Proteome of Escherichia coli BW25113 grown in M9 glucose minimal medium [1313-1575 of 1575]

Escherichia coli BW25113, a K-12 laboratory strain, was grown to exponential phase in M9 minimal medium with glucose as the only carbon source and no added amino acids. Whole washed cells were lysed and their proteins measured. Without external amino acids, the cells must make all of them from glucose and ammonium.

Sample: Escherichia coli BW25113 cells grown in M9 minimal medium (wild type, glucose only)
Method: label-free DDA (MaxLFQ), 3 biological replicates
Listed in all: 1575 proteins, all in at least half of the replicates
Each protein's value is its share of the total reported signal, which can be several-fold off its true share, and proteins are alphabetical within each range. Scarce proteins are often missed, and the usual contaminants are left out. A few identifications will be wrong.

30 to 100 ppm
gene	protein
adeP	Adenine permease AdeP
amiD	N-acetylmuramoyl-L-alanine amidase AmiD
anmK	Anhydro-N-acetylmuramic acid kinase
aroM	Protein AroM
asmA	Protein AsmA
bioH	Pimeloyl-[acyl-carrier protein] methyl ester esterase
blc	Outer membrane lipoprotein Blc
cbpA	Curved DNA-binding protein
cca	Multifunctional CCA protein
cmoB	tRNA U34 carboxymethyltransferase
cpxA	Sensor histidine kinase CpxA
cpxP	Periplasmic protein CpxP
cstA	Peptide transporter CstA
cutA	Divalent-cation tolerance protein CutA
cutC	PF03932 family protein CutC
cydC	Glutathione/L-cysteine transport system ATP-binding/permease protein CydC
dadA	D-amino acid dehydrogenase
dedD	Cell division protein DedD
dgcP	Diguanylate cyclase DgcP
dinJ	Antitoxin DinJ
dnaT	Replication restart protein DnaT
dppB	Dipeptide transport system permease protein DppB
dppC	Dipeptide transport system permease protein DppC
dsbC	Thiol:disulfide interchange protein DsbC
dsdA	D-serine dehydratase
epd	D-erythrose-4-phosphate dehydrogenase
erfK	Probable L,D-transpeptidase ErfK/SrfK
fadB	Fatty acid oxidation complex subunit alpha
folA	dihydrofolate reductase
frdA	Fumarate reductase flavoprotein subunit
frmB	S-formylglutathione hydrolase FrmB
fruK	1-phosphofructokinase
ftsP	Cell division protein FtsP
gadA	Glutamate decarboxylase alpha
glgX	Glycogen debranching enzyme
glnD	Bifunctional uridylyltransferase/uridylyl-removing enzyme
glnE	Bifunctional glutamine synthetase adenylyltransferase/adenylyl-removing enzyme
gntT	High-affinity gluconate transporter
gppA	Guanosine-5'-triphosphate,3'-diphosphate pyrophosphatase
gsiA	Glutathione import ATP-binding protein GsiA
G_10	Tail fiber assembly protein (Gpg)
hisQ	Histidine/lysine/arginine/ornithine transport system permease protein HisQ
holC	DNA polymerase III subunit chi
hprS	Sensor histidine kinase HprS
htrL	Protein HtrL
iaaA	Isoaspartyl peptidase
insH21/insH11/insH10/…	Transposase InsH for insertion sequence element IS5U
ispD	2-C-methyl-D-erythritol 4-phosphate cytidylyltransferase
lasT	Uncharacterized tRNA/rRNA methyltransferase LasT
lepB	Signal peptidase I
letB	Lipophilic envelope-spanning tunnel protein B
lnt	Apolipoprotein N-acyltransferase
lolC	Lipoprotein-releasing system transmembrane protein LolC
lplA	Lipoate-protein ligase A
lpxM	Lipid A biosynthesis myristoyltransferase
macA	Macrolide export protein MacA
malM	Maltose operon periplasmic protein
malT	HTH-type transcriptional regulator MalT
matP	Macrodomain Ter protein
mdoB	Phosphoglycerol transferase I
mdtK	Multidrug resistance protein MdtK
mepA	Penicillin-insensitive murein endopeptidase
mltC	Membrane-bound lytic murein transglycosylase C
mmuP	Probable S-methylmethionine permease
mngR	Mannosyl-D-glycerate transport/metabolism system repressor MngR
mntR	Transcriptional regulator MntR
mobA	Molybdenum cofactor guanylyltransferase
mscK	Mechanosensitive channel MscK
nagZ	Beta-hexosaminidase
narP	Nitrate/nitrite response regulator protein NarP
nfi	Endonuclease V
nikR	Nickel-responsive regulator
nrdF	Ribonucleoside-diphosphate reductase 2 subunit beta
nudF	ADP-ribose pyrophosphatase
oppB	Oligopeptide transport system permease protein OppB
osmB	Osmotically-inducible lipoprotein B
otsB	Trehalose-6-phosphate phosphatase
patD	Gamma-aminobutyraldehyde dehydrogenase
pcm	Protein-L-isoaspartate O-methyltransferase
pdxA	4-hydroxythreonine-4-phosphate dehydrogenase
plaP	Low-affinity putrescine importer PlaP
plsC	1-acyl-sn-glycerol-3-phosphate acyltransferase
plsX	Phosphate acyltransferase
potG	Putrescine transport ATP-binding protein PotG
pqqL	Probable zinc protease PqqL
prkB	Probable phosphoribulokinase
ptrA	Protease 3
puuE	4-aminobutyrate aminotransferase PuuE
pxpC	5-oxoprolinase subunit C
qmcA	Protein QmcA
queF	NADPH-dependent 7-cyano-7-deazaguanine reductase
ravA	Regulatory ATPase RavA
rbsK	Ribokinase
rcsC	Sensor histidine kinase RcsC
recR	Recombination protein RecR
rep	ATP-dependent DNA helicase Rep
rhlE	ATP-dependent RNA helicase RhlE
rlmF	Ribosomal RNA large subunit methyltransferase F
rlmH	Ribosomal RNA large subunit methyltransferase H
rnt	Ribonuclease T
rpoS	RNA polymerase sigma factor RpoS
rseP	Regulator of sigma-E protease RseP
rsmI	Ribosomal RNA small subunit methyltransferase I
rssB	Regulator of RpoS
rsxC	Ion-translocating oxidoreductase complex subunit C
SAMEA3472056_04814	Conjugal transfer mating pair stabilization protein TraG
sapA	Probable ABC transporter periplasmic-binding protein SapA
sbcB	Exodeoxyribonuclease I
selO	Protein nucleotidyltransferase SelO
tdh	L-threonine 3-dehydrogenase
tdk	Thymidine kinase
trxC	Thioredoxin 2
ubiX	Flavin prenyltransferase UbiX
wbbJ	Putative lipopolysaccharide biosynthesis O-acetyl transferase WbbJ
yafJ	Putative glutamine amidotransferase YafJ
ybbO	Uncharacterized oxidoreductase YbbO
ybgS	Uncharacterized protein YbgS
ybjX	Uncharacterized protein YbjX
ycbB	Probable L,D-transpeptidase YcbB
ycjF	UPF0283 membrane protein YcjF
ydhQ	Protein YdhQ
ydhS	Uncharacterized protein YdhS
yeaY	Uncharacterized lipoprotein YeaY
yebG	Uncharacterized protein YebG
yecF	Uncharacterized protein YecF
yedP	Mannosyl-3-phosphoglycerate phosphatase
yegH	UPF0053 protein YegH
yeiE	Uncharacterized HTH-type transcriptional regulator YeiE
yfhM	Alpha-2-macroglobulin
yggN	Uncharacterized protein YggN
ygjR	Uncharacterized oxidoreductase YgjR
yhaJ	Probable HTH-type transcriptional regulator YhaJ
yhjG	AsmA family protein YhjG
yiaJ	DNA-binding transcriptional repressor YiaJ
yieP	Uncharacterized HTH-type transcriptional regulator YieP
yigI	Medium/long-chain acyl-CoA thioesterase YigI
yjbJ	UPF0337 protein YjbJ
yjjA	Uncharacterized protein YjjA
yjjG	Pyrimidine 5'-nucleotidase YjjG
ymjA	Uncharacterized protein YmjA
yqaB	Fructose-1-phosphate phosphatase YqaB
yraQ	UPF0718 protein YraQ

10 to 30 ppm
gene name	protein
aas	Bifunctional protein Aas
adhP	Alcohol dehydrogenase, propanol-preferring
alr	Alanine racemase, biosynthetic
amiB	N-acetylmuramoyl-L-alanine amidase AmiB
apaH	Bis(5'-nucleosyl)-tetraphosphatase [symmetrical]
artM	Arginine ABC transporter permease protein ArtM
astC	Succinylornithine transaminase
baeS	Signal transduction histidine-protein kinase BaeS
barA	Signal transduction histidine-protein kinase BarA
bdcR	HTH-type transcriptional repressor BdcR
birA	Bifunctional ligase/repressor BirA
btuR	Corrinoid adenosyltransferase
clsB	Cardiolipin synthase B
cohE	Prophage repressor CohE
csqR	HTH-type transcriptional repressor CsqR
dcm	DNA-cytosine methyltransferase
dgt	Deoxyguanosinetriphosphate triphosphohydrolase
dinI	DNA damage-inducible protein I
dnaG	DNA primase
dnaX	DNA polymerase III subunit tau
DNQ45_10040	ATP-cone domain-containing protein
dsbD	Thiol:disulfide interchange protein DsbD
elaA	Protein ElaA
epmB	L-lysine 2,3-aminomutase
evgA	DNA-binding transcriptional activator EvgA
fadA	3-ketoacyl-CoA thiolase FadA
fadI	3-ketoacyl-CoA thiolase FadI
fhuC	Iron(3+)-hydroxamate import ATP-binding protein FhuC
flgM	Negative regulator of flagellin synthesis
ftsW	Probable peptidoglycan glycosyltransferase FtsW
gcvA	Glycine cleavage system transcriptional activator
glpK	Glycerol kinase
gltJ	Glutamate/aspartate import permease protein GltJ
gntK	Thermoresistant gluconokinase
helD	DNA helicase IV
hexR	HTH-type transcriptional regulator HexR
holD	DNA polymerase III subunit psi
hsdS	Type I restriction enzyme EcoKI specificity subunit
lapB	Lipopolysaccharide assembly protein B
lpxB	Lipid-A-disaccharide synthase
mdtA	Multidrug resistance protein MdtA
miaA	tRNA dimethylallyltransferase
mraZ	Transcriptional regulator MraZ
mrdA	Peptidoglycan D,D-transpeptidase MrdA
mrdB	Peptidoglycan glycosyltransferase MrdB
mreC	Cell shape-determining protein MreC
mrr	Type IV methyl-directed restriction enzyme EcoKMrr
mscM	Miniconductance mechanosensitive channel MscM
mtfA	Mlc titration factor A
murI	Glutamate racemase
nagK	N-acetyl-D-glucosamine kinase
nanA	N-acetylneuraminate lyase
nrdD	Anaerobic ribonucleoside-triphosphate reductase
nsrR	HTH-type transcriptional repressor NsrR
nudK	GDP-mannose pyrophosphatase
pabB	Aminodeoxychorismate synthase component 1
panE	2-dehydropantoate 2-reductase
pbpG	D-alanyl-D-alanine endopeptidase
pdeK	Probable cyclic di-GMP phosphodiesterase PdeK
pqiB	Intermembrane transport protein PqiB
putA	Bifunctional protein PutA
puuD	Gamma-glutamyl-gamma-aminobutyrate hydrolase PuuD
rarA	Replication-associated recombination protein A
rclA	Probable pyridine nucleotide-disulfide oxidoreductase RclA
rdsA	Ribosomal RNA dihydrouridine synthase
recJ	Single-stranded-DNA-specific exonuclease RecJ
rfaH	Transcription antitermination protein RfaH
rlmG	Ribosomal RNA large subunit methyltransferase G
rluF	Dual-specificity RNA pseudouridine synthase RluF
rnk	Regulator of nucleoside diphosphate kinase
rsmD	Ribosomal RNA small subunit methyltransferase D
spy	Periplasmic chaperone Spy
tam	Trans-aconitate 2-methyltransferase
tamB	Translocation and assembly module subunit TamB
tcdA	tRNA threonylcarbamoyladenosine dehydratase
tmk	Thymidylate kinase
trkA	Trk system potassium uptake protein TrkA
tusC	Protein TusC
ubiB	Probable protein kinase UbiB
ubiC	Chorismate pyruvate-lyase
uvrC	UvrABC system protein C
waaU	Putative lipopolysaccharide heptosyltransferase 4
wecG	UDP-N-acetyl-D-mannosaminuronic acid transferase
xerC	Tyrosine recombinase XerC
yaeR	Uncharacterized protein YaeR
ybaQ	Uncharacterized HTH-type transcriptional regulator YbaQ
ybbA	Uncharacterized ABC transporter ATP-binding protein YbbA
ybdF	Uncharacterized protein YbdF
ybdG	Mechanosensing system component YbdG
ybfE	Uncharacterized protein YbfE
ybgA	Uncharacterized protein YbgA
ybhP	Uncharacterized protein YbhP
ybiX	PKHD-type hydroxylase YbiX
ybjN	Uncharacterized protein YbjN
ychJ	UPF0225 protein YchJ
ydcS	Bifunctional polyhydroxybutyrate synthase / ABC transporter periplasmic binding protein
yddB	Uncharacterized protein YddB
ydgJ	Uncharacterized oxidoreductase YdgJ
yedI	Inner membrane protein YedI
yegD	Uncharacterized chaperone protein YegD
yehS	Uncharacterized protein YehS
yeiR	Zinc chaperone YeiR
yffS	Uncharacterized protein YffS
yhfA	Protein YhfA
yiaD	Probable lipoprotein YiaD
yidQ	Uncharacterized protein YidQ
yidR	Uncharacterized protein YidR
yigA	Uncharacterized protein YigA
yjbQ	UPF0047 protein YjbQ
yjgM	Uncharacterized N-acetyltransferase YjgM
ylaC	Inner membrane protein YlaC
ymgD	Uncharacterized protein YmgD
yoaE	UPF0053 inner membrane protein YoaE
yohF	Uncharacterized oxidoreductase YohF
yojI	ABC transporter ATP-binding/permease protein YojI
ypfH	Esterase YpfH
yrfF	Putative membrane protein IgaA homolog
yrfG	GMP/IMP nucleotidase YrfG
zapE	Cell division protein ZapE

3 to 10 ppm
symbol	description
dadX	Alanine racemase, catabolic
kbl	2-amino-3-ketobutyrate coenzyme A ligase